== LOC123090906 (Adenylyl cyclase-associated protein), Triticum aestivum [A0A3B6ILN4] ==

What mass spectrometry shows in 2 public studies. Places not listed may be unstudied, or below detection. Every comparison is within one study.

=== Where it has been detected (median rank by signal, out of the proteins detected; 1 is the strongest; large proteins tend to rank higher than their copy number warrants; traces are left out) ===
  leaf  #2000 of 4100 (1 study)
  root  #3700 of 6100 (1 study)

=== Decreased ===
  drought (20% PEG-6000, 8 days) vs control, in leaves of hydroponically grown wheat seedlings (cultivar Leningradskaya 6): 1.6× (n=3)